# AKR1 Probable aldo-keto reductase 1, Glycine max

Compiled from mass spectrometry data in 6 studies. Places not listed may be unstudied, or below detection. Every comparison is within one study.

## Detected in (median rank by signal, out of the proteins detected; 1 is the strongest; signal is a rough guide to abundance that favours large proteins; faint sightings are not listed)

• leaf | rank 260 of 1800 (3 studies, 130 to 470)
• radicle | rank 470 of 3100 (1 study)
• alternative protein food | rank 890 of 4300 (1 study)
• leaf (Glycine max with Tetranychus urticae) | rank 480 of 840 (1 study)

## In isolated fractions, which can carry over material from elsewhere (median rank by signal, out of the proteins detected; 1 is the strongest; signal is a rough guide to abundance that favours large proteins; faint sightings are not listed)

• root nodule, mitochondria | rank 550 of 2600 (1 study)

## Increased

• low phosphate vs high phosphate [first trifoliate leaves of soybean (Williams 82) seedlings grown hydroponically]: 1.7-fold (n=3)